== Mitochondrial proteome of STOML2 knockout versus wild-type cultured human cells ==

STOML2 (stomatin-like protein 2, SLP2) is a scaffold protein of the inner mitochondrial membrane. It gathers the rhomboid protease PARL and the i-AAA protease YME1L into a proteolytic hub called the SPY complex. Mitochondria were isolated from cultured human cells lacking STOML2 and from wild-type cells, then compared by label-free proteomics.

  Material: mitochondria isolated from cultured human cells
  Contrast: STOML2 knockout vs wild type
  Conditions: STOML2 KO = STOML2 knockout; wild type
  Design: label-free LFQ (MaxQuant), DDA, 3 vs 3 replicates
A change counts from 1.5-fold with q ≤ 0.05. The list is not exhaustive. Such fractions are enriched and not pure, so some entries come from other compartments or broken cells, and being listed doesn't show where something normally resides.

Of 2568 proteins compared, 9 were higher and 31 lower in “STOML2 KO” than in “wild type”.

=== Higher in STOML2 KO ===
  FTH1 (Ferritin heavy chain) [P02794]: 2.5-fold
  PARVA (Alpha-parvin) [Q9NVD7]: 2.5-fold
  TRIP6 (Thyroid receptor-interacting protein 6) [Q15654]: 1.8-fold
  POGLUT3 (Protein O-glucosyltransferase 3) [Q7Z4H8]: 1.7-fold
  SLC6A9 (Sodium- and chloride-dependent glycine transporter 1) [P48067]: 1.7-fold
  NISCH (Nischarin) [Q9Y2I1]: 1.7-fold
  PRDX2 (Peroxiredoxin-2) [P32119]: 1.5-fold
  LRPAP1 (Alpha-2-macroglobulin receptor-associated protein) [P30533]: 1.5-fold
  PTCD1 (Pentatricopeptide repeat-containing protein 1, mitochondrial) [O75127]: 1.5-fold

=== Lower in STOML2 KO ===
  GK/GK3 (Glycerol kinase) [P32189]: 17-fold
  NME4 (Nucleoside diphosphate kinase, mitochondrial) [O00746]: 6.6-fold
  GHITM (Growth hormone-inducible transmembrane protein) [Q9H3K2]: 4.1-fold
  APOO (MICOS complex subunit MIC26) [Q9BUR5]: 2.8-fold
  CHCHD2/CHCHD2P9 (Coiled-coil-helix-coiled-coil-helix domain-containing protein 2) [Q9Y6H1]: 2.4-fold
  MRPL10 (Large ribosomal subunit protein uL10m) [Q7Z7H8]: 2.4-fold
  OMA1 (Metalloendopeptidase OMA1, mitochondrial) [Q96E52]: 2.2-fold
  SCO1 (Protein SCO1 homolog, mitochondrial) [O75880]: 2.1-fold
  KRT19 (Keratin, type I cytoskeletal 19) [P08727]: 2-fold
  HSD17B8 ((3R)-3-hydroxyacyl-CoA dehydrogenase) [Q92506]: 1.9-fold
  MT-ND5 (NADH-ubiquinone oxidoreductase chain 5) [P03915]: 1.7-fold
  KRT8 (Keratin, type II cytoskeletal 8) [P05787]: 1.7-fold
  COX7A2L (Cytochrome c oxidase subunit 7A2-like, mitochondrial) [O14548]: 1.7-fold
  COA3 (Cytochrome c oxidase assembly factor 3 homolog, mitochondrial) [Q9Y2R0]: 1.7-fold
  CISD1 (CDGSH iron-sulfur domain-containing protein 1) [Q9NZ45]: 1.7-fold
  ALDOC (Fructose-bisphosphate aldolase C) [P09972]: 1.7-fold
  ACADVL (Very long-chain specific acyl-CoA dehydrogenase, mitochondrial) [P49748]: 1.7-fold
  SLC25A11 (Mitochondrial 2-oxoglutarate/malate carrier protein) [Q02978]: 1.7-fold
  KRT18 (Keratin, type I cytoskeletal 18) [P05783]: 1.6-fold
  NDUFB8 (NADH dehydrogenase [ubiquinone] 1 beta subcomplex subunit 8, mitochondrial) [O95169]: 1.6-fold
  MYO1C (Unconventional myosin-Ic) [O00159]: 1.6-fold
  MYO1D (Unconventional myosin-Id) [O94832]: 1.6-fold
  SLC25A22 (Mitochondrial glutamate carrier 1) [Q9H936]: 1.6-fold
  NDUFA4 (Cytochrome c oxidase subunit NDUFA4) [O00483]: 1.6-fold
  MRM3 (rRNA methyltransferase 3, mitochondrial) [Q9HC36]: 1.6-fold
  CPD (Carboxypeptidase D) [O75976]: 1.5-fold
  C1QBP (Complement component 1 Q subcomponent-binding protein, mitochondrial) [Q07021]: 1.5-fold
  FXR2 (RNA-binding protein FXR2) [P51116]: 1.5-fold

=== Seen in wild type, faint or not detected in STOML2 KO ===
  STOML2 (Stomatin-like protein 2, mitochondrial) [Q9UJZ1]: 3/3 replicates
  CMC1 (COX assembly mitochondrial protein homolog) [Q7Z7K0]: 3/3 replicates
  SLC25A20 (Mitochondrial carnitine/acylcarnitine carrier protein) [O43772]: 3/3 replicates

STOML2 itself was not detected in the knockout. Most of the lower proteins sit in the inner membrane or intermembrane space, including GHITM, the MICOS subunit APOO/MIC26, CHCHD2, the protease OMA1, and the copper and cytochrome c oxidase assembly factors SCO1 and COA3. Because the fraction is crude, a few changes, such as those in keratins or cytoskeletal myosins, may reflect fraction purity rather than loss of STOML2.